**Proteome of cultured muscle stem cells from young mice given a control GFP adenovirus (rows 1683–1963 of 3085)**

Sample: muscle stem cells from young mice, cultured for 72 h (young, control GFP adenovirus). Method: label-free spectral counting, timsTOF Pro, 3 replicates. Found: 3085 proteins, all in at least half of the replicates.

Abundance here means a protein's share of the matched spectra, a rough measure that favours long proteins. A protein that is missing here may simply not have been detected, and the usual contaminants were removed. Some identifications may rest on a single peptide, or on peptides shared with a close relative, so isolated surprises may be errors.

- Gtf2f1 (General transcription factor IIF subunit 1): 0.012%
- Mrps30 (Large ribosomal subunit protein mL65): 0.012%
- Mvd (Diphosphomevalonate decarboxylase): 0.012%
- Kpna6 (Importin subunit alpha-7): 0.012%
- Ndufaf7 (Protein arginine methyltransferase NDUFAF7, mitochondrial): 0.012%
- Smpd4 (Sphingomyelin phosphodiesterase 4): 0.012%
- Crkl (Crk-like protein): 0.012%
- Atad1 (Outer mitochondrial transmembrane helix translocase): 0.012%
- Ccdc6 (Coiled-coil domain-containing protein 6): 0.012%
- Fen1 (Flap endonuclease 1): 0.012%
- Nop14 (Nucleolar protein 14): 0.012%
- Dctn4 (Dynactin subunit 4): 0.012%
- Ndufv1 (NADH dehydrogenase [ubiquinone] flavoprotein 1, mitochondrial): 0.011%
- Lasp1 (LIM and SH3 domain protein 1): 0.011%
- Mpi (Mannose-6-phosphate isomerase): 0.011%
- Rnps1 (RNA-binding protein with serine-rich domain 1): 0.011%
- Dmd (Dystrophin): 0.011%
- Pus1 (Pseudouridylate synthase 1 homolog): 0.011%
- Far1 (Fatty acyl-CoA reductase 1): 0.011%
- Irf2bpl (Probable E3 ubiquitin-protein ligase IRF2BPL): 0.011%
- Emd (Emerin): 0.011%
- Brox (BRO1 domain-containing protein BROX): 0.011%
- Mrpl46 (Large ribosomal subunit protein mL46): 0.011%
- Ndufs2 (NADH dehydrogenase [ubiquinone] iron-sulfur protein 2, mitochondrial): 0.011%
- Tnpo2 (Transportin-2): 0.011%
- Trmt1l (tRNA (guanine(27)-N(2))-dimethyltransferase): 0.011%
- Dis3l2 (DIS3-like exonuclease 2): 0.011%
- Top2a (DNA topoisomerase 2-alpha): 0.011%
- Bsdc1 (BSD domain-containing protein 1): 0.011%
- Hspa12a (Heat shock 70 kDa protein 12A): 0.011%
- Srm (Spermidine synthase): 0.011%
- Ibtk (Inhibitor of Bruton tyrosine kinase): 0.011%
- Lamp1 (Lysosome-associated membrane glycoprotein 1): 0.011%
- Sparc (SPARC): 0.011%
- Armc6 (Armadillo repeat-containing protein 6): 0.011%
- Scarb2 (Lysosome membrane protein 2): 0.011%
- Tuba4a (Tubulin alpha-4A chain): 0.011%
- Xpot (Exportin-T): 0.011%
- Bcam (Basal cell adhesion molecule): 0.011%
- Fam162a (Protein FAM162A): 0.011%
- Las1l (Ribosomal biogenesis protein LAS1L): 0.011%
- Ube2o ((E3-independent) E2 ubiquitin-conjugating enzyme UBE2O): 0.011%
- Mrps15 (Small ribosomal subunit protein uS15m): 0.011%
- Ppp1r2 (Protein phosphatase inhibitor 2): 0.011%
- Ogfod1 (Prolyl 3-hydroxylase OGFOD1): 0.011%
- Ccdc88c (Protein Daple): 0.011%
- Strn4 (Striatin-4): 0.011%
- Tsg101 (Tumor susceptibility gene 101 protein): 0.011%
- Babam2 (BRISC and BRCA1-A complex member 2): 0.011%
- Tex10 (Testis-expressed protein 10): 0.011%
- Mtx2 (Metaxin-2): 0.011%
- Tgfb1i1 (Transforming growth factor beta-1-induced transcript 1 protein): 0.011%
- Npm3 (Nucleoplasmin-3): 0.011%
- Ndufaf2 (NADH dehydrogenase [ubiquinone] 1 alpha subcomplex assembly factor 2): 0.011%
- Mob4 (MOB-like protein phocein): 0.011%
- Msh6 (DNA mismatch repair protein Msh6): 0.011%
- Cbr1 (Carbonyl reductase [NADPH] 1): 0.011%
- Xrcc6 (X-ray repair cross-complementing protein 6): 0.011%
- Agpat3 (1-acyl-sn-glycerol-3-phosphate acyltransferase gamma): 0.011%
- Pnp (Purine nucleoside phosphorylase): 0.011%
- Stk38 (Serine/threonine-protein kinase 38): 0.011%
- Ppp6r1 (Serine/threonine-protein phosphatase 6 regulatory subunit 1): 0.011%
- Vwa5a (von Willebrand factor A domain-containing protein 5A): 0.011%
- Arpc4 (Actin-related protein 2/3 complex subunit 4): 0.011%
- S100a4 (Protein S100-A4): 0.011%
- Ebp (3-beta-hydroxysteroid-Delta(8),Delta(7)-isomerase): 0.011%
- Tbl2 (Transducin beta-like protein 2): 0.011%
- Nelfb (Negative elongation factor B): 0.011%
- Mrpl4 (Large ribosomal subunit protein uL4m): 0.011%
- Nop53 (Ribosome biogenesis protein NOP53): 0.011%
- Rfc4 (Replication factor C subunit 4): 0.011%
- Uxs1 (UDP-glucuronic acid decarboxylase 1): 0.011%
- Adipoq (Adiponectin): 0.011%
- Vrk1 (Serine/threonine-protein kinase VRK1): 0.011%
- Trnt1 (CCA tRNA nucleotidyltransferase 1, mitochondrial): 0.011%
- Hibch (3-hydroxyisobutyryl-CoA hydrolase, mitochondrial): 0.011%
- Ddx52 (Probable ATP-dependent RNA helicase DDX52): 0.011%
- Plbd2 (Putative phospholipase B-like 2): 0.011%
- Mtor (Serine/threonine-protein kinase mTOR): 0.011%
- Plcb3 (1-phosphatidylinositol 4,5-bisphosphate phosphodiesterase beta-3): 0.011%
- Nop16 (Nucleolar protein 16): 0.011%
- Morc3 (MORC family CW-type zinc finger protein 3): 0.011%
- Txn (Thioredoxin): 0.011%
- Ndufa8 (NADH dehydrogenase [ubiquinone] 1 alpha subcomplex subunit 8): 0.011%
- Tollip (Toll-interacting protein): 0.011%
- Dmpk (Myotonin-protein kinase): 0.011%
- Pnpt1 (Polyribonucleotide nucleotidyltransferase 1, mitochondrial): 0.011%
- Ppp4r3a (Serine/threonine-protein phosphatase 4 regulatory subunit 3A): 0.011%
- Slc1a5 (Neutral amino acid transporter B(0)): 0.011%
- Ash2l (Set1/Ash2 histone methyltransferase complex subunit ASH2): 0.011%
- Cfap36 (Cilia- and flagella-associated protein 36): 0.011%
- Cacna2d1 (Voltage-dependent calcium channel subunit alpha-2/delta-1): 0.011%
- Rbm19 (Probable RNA-binding protein 19): 0.011%
- Cmtr1 (Cap-specific mRNA (nucleoside-2'-O-)-methyltransferase 1): 0.011%
- Pdpk1 (3-phosphoinositide-dependent protein kinase 1): 0.011%
- Nans (N-acetylneuraminate-9-phosphate synthase): 0.011%
- Ppm1f (Protein phosphatase 1F): 0.011%
- Lpp (Lipoma-preferred partner homolog): 0.011%
- Inf2 (Inverted formin-2): 0.011%
- Wdr46 (WD repeat-containing protein 46): 0.011%
- Ubr2 (E3 ubiquitin-protein ligase UBR2): 0.011%
- Psph (Phosphoserine phosphatase): 0.011%
- Psmg3 (Proteasome assembly chaperone 3): 0.011%
- Cstb (Cystatin-B): 0.011%
- Gnao1 (Guanine nucleotide-binding protein G(o) subunit alpha): 0.011%
- Mkln1 (Muskelin): 0.011%
- Ipo11 (Importin-11): 0.011%
- Rras2 (Ras-related protein R-Ras2): 0.011%
- Rhob (Rho-related GTP-binding protein RhoB): 0.01%
- Exosc10 (Exosome complex component 10): 0.01%
- Rbms2 (RNA-binding motif, single-stranded-interacting protein 2): 0.01%
- Kif23 (Kinesin-like protein KIF23): 0.01%
- Ppih (Peptidyl-prolyl cis-trans isomerase H): 0.01%
- Akap9 (A-kinase anchor protein 9): 0.01%
- Gapvd1 (GTPase-activating protein and VPS9 domain-containing protein 1): 0.01%
- Thoc1 (THO complex subunit 1): 0.01%
- Trim39 (E3 ubiquitin-protein ligase TRIM39): 0.01%
- Rap1a/Rap1b (Ras-related protein Rap-1A): 0.01%
- P3h1 (Prolyl 3-hydroxylase 1): 0.01%
- Trit1 (tRNA dimethylallyltransferase): 0.01%
- Rcl1 (RNA 3'-terminal phosphate cyclase-like protein): 0.01%
- Echs1 (Enoyl-CoA hydratase, mitochondrial): 0.01%
- Slc25a20 (Mitochondrial carnitine/acylcarnitine carrier protein): 0.01%
- Ndufa13 (NADH dehydrogenase [ubiquinone] 1 alpha subcomplex subunit 13): 0.01%
- Tbc1d17 (TBC1 domain family member 17): 0.01%
- Znf207 (BUB3-interacting and GLEBS motif-containing protein ZNF207): 0.01%
- Gtpbp10 (GTP-binding protein 10): 0.01%
- Gpx1 (Glutathione peroxidase 1): 0.01%
- Txndc12 (Thioredoxin domain-containing protein 12): 0.01%
- Ufd1 (Ubiquitin recognition factor in ER-associated degradation protein 1): 0.01%
- Emg1 (Ribosomal RNA small subunit methyltransferase NEP1): 0.01%
- Dync1li2 (Cytoplasmic dynein 1 light intermediate chain 2): 0.01%
- Ube2j1 (Ubiquitin-conjugating enzyme E2 J1): 0.01%
- Mocs3 (Adenylyltransferase and sulfurtransferase MOCS3): 0.01%
- Kdm1a (Lysine-specific histone demethylase 1A): 0.01%
- Smarce1 (SWI/SNF-related matrix-associated actin-dependent regulator of chromatin subfamily E member 1): 0.01%
- Gfus (GDP-L-fucose synthase): 0.01%
- Ptcd3 (Small ribosomal subunit protein mS39): 0.01%
- Ctbp2 (C-terminal-binding protein 2): 0.01%
- Csrp3 (Cysteine and glycine-rich protein 3): 0.01%
- Wdr75 (WD repeat-containing protein 75): 0.01%
- Sfxn1 (Sideroflexin-1): 0.01%
- Ifitm3 (Interferon-induced transmembrane protein 3): 0.01%
- Leo1 (RNA polymerase-associated protein LEO1): 0.01%
- Itga6 (Integrin alpha-6): 0.01%
- Stx8 (Syntaxin-8): 0.01%
- Sync (Syncoilin): 0.01%
- Kdm3b (Lysine-specific demethylase 3B): 0.01%
- Nhp2 (H/ACA ribonucleoprotein complex subunit 2): 0.01%
- Ndufa4 (Cytochrome c oxidase subunit NDUFA4): 0.01%
- Acad9 (Complex I assembly factor ACAD9, mitochondrial): 0.01%
- Ap3b1 (AP-3 complex subunit beta-1): 0.01%
- Micos13 (MICOS complex subunit MIC13): 0.01%
- Ranbp10 (Ran-binding protein 10): 0.01%
- Zcchc8 (Zinc finger CCHC domain-containing protein 8): 0.0099%
- Rbfox2 (RNA binding protein fox-1 homolog 2): 0.0099%
- Fam114a1 (Protein Noxp20): 0.0099%
- Vapb (Vesicle-associated membrane protein-associated protein B): 0.0099%
- Nudcd2 (NudC domain-containing protein 2): 0.0099%
- Mrpl44 (Large ribosomal subunit protein mL44): 0.0099%
- Ptrh2 (Peptidyl-tRNA hydrolase 2, mitochondrial): 0.0099%
- Xrn2 (5'-3' exoribonuclease 2): 0.0099%
- H1-0 (Histone H1.0): 0.0098%
- Atp6v0d1 (V-type proton ATPase subunit d 1): 0.0098%
- Tubb2b (Tubulin beta-2B chain): 0.0098%
- Carhsp1 (Calcium-regulated heat stable protein 1): 0.0098%
- Atp5f1d (ATP synthase F(1) complex subunit delta, mitochondrial): 0.0098%
- Rab21 (Ras-related protein Rab-21): 0.0098%
- Tbcb (Tubulin-folding cofactor B): 0.0098%
- Prkd1 (Serine/threonine-protein kinase D1): 0.0098%
- Nid1 (Nidogen-1): 0.0098%
- Pcnp (PEST proteolytic signal-containing nuclear protein): 0.0097%
- Grwd1 (Glutamate-rich WD repeat-containing protein 1): 0.0097%
- Lonp2 (Lon protease homolog 2, peroxisomal): 0.0097%
- Manbal (Protein MANBAL): 0.0097%
- Sdhb (Succinate dehydrogenase [ubiquinone] iron-sulfur subunit, mitochondrial): 0.0097%
- Slirp (SRA stem-loop-interacting RNA-binding protein, mitochondrial): 0.0097%
- Pom121 (Nuclear envelope pore membrane protein POM 121): 0.0096%
- Lsm12 (Protein LSM12): 0.0096%
- Pmvk (Phosphomevalonate kinase): 0.0096%
- Ppt1 (Palmitoyl-protein thioesterase 1): 0.0096%
- Tjap1 (Tight junction-associated protein 1): 0.0096%
- Mrpl45 (Large ribosomal subunit protein mL45): 0.0096%
- Fam98a (Protein FAM98A): 0.0096%
- H2-K1 (H-2 class I histocompatibility antigen, K-D alpha chain): 0.0096%
- Lactb2 (Endoribonuclease LACTB2): 0.0096%
- Ptms (Parathymosin): 0.0096%
- Ascc2 (Activating signal cointegrator 1 complex subunit 2): 0.0096%
- Psmg4 (Proteasome assembly chaperone 4): 0.0096%
- Vps26a (Vacuolar protein sorting-associated protein 26A): 0.0096%
- Ltv1 (Protein LTV1 homolog): 0.0096%
- Mbnl2/Mbnl1 (Muscleblind-like protein 2): 0.0096%
- Pgm2 (Phosphopentomutase): 0.0096%
- Crlf3 (Cytokine receptor-like factor 3): 0.0096%
- Ipo8 (Importin-8): 0.0096%
- Nup43 (Nucleoporin Nup43): 0.0096%
- Abcd3 (ATP-binding cassette sub-family D member 3): 0.0096%
- Pofut2 (GDP-fucose protein O-fucosyltransferase 2): 0.0096%
- Lum (Lumican): 0.0096%
- Cav3 (Caveolin-3): 0.0096%
- Gusb (Beta-glucuronidase): 0.0096%
- Gnpat (Dihydroxyacetone phosphate acyltransferase): 0.0096%
- Arpc5 (Actin-related protein 2/3 complex subunit 5): 0.0095%
- Poglut2 (Protein O-glucosyltransferase 2): 0.0095%
- Sel1l (Protein sel-1 homolog 1): 0.0095%
- Itpa (Inosine triphosphate pyrophosphatase): 0.0095%
- Nup210 (Nuclear pore membrane glycoprotein 210): 0.0094%
- Obsl1 (Obscurin-like protein 1): 0.0094%
- Gtpbp1 (GTP-binding protein 1): 0.0094%
- Tmsb4x (Thymosin beta-4): 0.0094%
- H6pd (GDH/6PGL endoplasmic bifunctional protein): 0.0094%
- Kcmf1 (E3 ubiquitin-protein ligase KCMF1): 0.0094%
- Rbm12 (RNA-binding protein 12): 0.0094%
- Glce (D-glucuronyl C5-epimerase): 0.0094%
- Uck2 (Uridine-cytidine kinase 2): 0.0094%
- Ube3c (Ubiquitin-protein ligase E3C): 0.0094%
- Micall1 (MICAL-like protein 1): 0.0094%
- Arfgap3 (ADP-ribosylation factor GTPase-activating protein 3): 0.0094%
- Ldhb (L-lactate dehydrogenase B chain): 0.0094%
- Ap1s1 (AP-1 complex subunit sigma-1A): 0.0094%
- Ykt6 (Synaptobrevin homolog YKT6): 0.0094%
- Mettl1 (tRNA (guanine-N(7)-)-methyltransferase): 0.0094%
- Acad10 (Acyl-CoA dehydrogenase family member 10): 0.0094%
- Mrps9 (Small ribosomal subunit protein uS9m): 0.0094%
- Cryz (Quinone oxidoreductase): 0.0094%
- Cdk4 (Cyclin-dependent kinase 4): 0.0094%
- Prpf3 (U4/U6 small nuclear ribonucleoprotein Prp3): 0.0094%
- Arl8b (ADP-ribosylation factor-like protein 8B): 0.0093%
- Ptbp3 (Polypyrimidine tract-binding protein 3): 0.0092%
- Smarca4/Smarca2 (SWI/SNF-related matrix-associated actin-dependent regulator of chromatin subfamily A member 4): 0.0092%
- Spta1 (Spectrin alpha chain, erythrocytic 1): 0.0092%
- Nfu1 (NFU1 iron-sulfur cluster scaffold homolog, mitochondrial): 0.0092%
- Atp5me (ATP synthase F(0) complex subunit e, mitochondrial): 0.0092%
- Mix23 (Protein MIX23): 0.0092%
- Hmgn5 (High mobility group nucleosome-binding domain-containing protein 5): 0.0092%
- Gnas (Guanine nucleotide-binding protein G(s) subunit alpha isoforms short): 0.0092%
- Sqle (Squalene monooxygenase): 0.0092%
- Pals2 (Protein PALS2): 0.0092%
- Smu1 (WD40 repeat-containing protein SMU1): 0.0092%
- Pdxdc1 (Pyridoxal-dependent decarboxylase domain-containing protein 1): 0.0092%
- Ncaph (Condensin complex subunit 2): 0.0092%
- Sec61b (Protein transport protein Sec61 subunit beta): 0.0091%
- Uros (Uroporphyrinogen-III synthase): 0.009%
- Dlg1 (Disks large homolog 1): 0.009%
- Samm50 (Sorting and assembly machinery component 50 homolog): 0.009%
- Cox17 (Cytochrome c oxidase copper chaperone): 0.009%
- Sacs (Sacsin): 0.009%
- Mrps2 (Small ribosomal subunit protein uS2m): 0.009%
- Ndufa5 (NADH dehydrogenase [ubiquinone] 1 alpha subcomplex subunit 5): 0.009%
- Atrx (Transcriptional regulator ATRX): 0.009%
- Pccb (Propionyl-CoA carboxylase beta chain, mitochondrial): 0.009%
- Dhfr (Dihydrofolate reductase): 0.009%
- Ostf1 (Osteoclast-stimulating factor 1): 0.009%
- Lsp1 (Lymphocyte-specific protein 1): 0.009%
- Mrpl3 (Large ribosomal subunit protein uL3m): 0.009%
- Rab5c (Ras-related protein Rab-5C): 0.009%
- Mrps23 (Small ribosomal subunit protein mS23): 0.009%
- Cpt1a (Carnitine O-palmitoyltransferase 1, liver isoform): 0.009%
- Arid1a/Arid1b (AT-rich interactive domain-containing protein 1A): 0.009%
- Ttc1 (Tetratricopeptide repeat protein 1): 0.009%
- Cnbp (CCHC-type zinc finger nucleic acid binding protein): 0.009%
- Lsm2 (U6 snRNA-associated Sm-like protein LSm2): 0.0088%
- Fip1l1 (Pre-mRNA 3'-end-processing factor FIP1): 0.0088%
- Cherp (Calcium homeostasis endoplasmic reticulum protein): 0.0088%
- Gstm2 (Glutathione S-transferase Mu 2): 0.0088%
- Ap1m1 (AP-1 complex subunit mu-1): 0.0088%
- Ctr9 (RNA polymerase-associated protein CTR9 homolog): 0.0088%
- Lsg1 (Large subunit GTPase 1 homolog): 0.0088%
- Dus3l (tRNA-dihydrouridine(47) synthase [NAD(P)(+)]-like): 0.0088%
- Ndufv2 (NADH dehydrogenase [ubiquinone] flavoprotein 2, mitochondrial): 0.0088%
- Papola (Poly(A) polymerase alpha): 0.0088%
- Polr2d (DNA-directed RNA polymerase II subunit RPB4): 0.0088%
- Tubgcp3 (Gamma-tubulin complex component 3): 0.0088%
- Mrpl39 (Large ribosomal subunit protein mL39): 0.0088%
- Lypla2 (Acyl-protein thioesterase 2): 0.0088%
- Selenof (Selenoprotein F): 0.0088%
- Ftl1 (Ferritin light chain 1): 0.0088%
- Gna11 (Guanine nucleotide-binding protein subunit alpha-11): 0.0088%
- Pfdn1 (Prefoldin subunit 1): 0.0088%
- Pld3 (5'-3' exonuclease PLD3): 0.0087%
- Luc7l3 (Luc7-like protein 3): 0.0087%